Title: Sus scrofa IGFBP4 (Insulin-like growth factor-binding protein 4) [P24854]

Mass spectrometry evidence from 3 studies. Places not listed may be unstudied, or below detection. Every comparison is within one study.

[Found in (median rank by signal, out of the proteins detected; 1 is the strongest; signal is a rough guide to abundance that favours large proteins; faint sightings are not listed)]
- cerebrospinal fluid  #230 of 740 (1 study)
- granulosa cells  #2900 of 4300 (1 study)

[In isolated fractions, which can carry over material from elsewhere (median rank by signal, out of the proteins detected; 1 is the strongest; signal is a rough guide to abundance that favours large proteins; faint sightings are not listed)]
- blood plasma, depleted of abundant proteins  #330 of 1100 (1 study)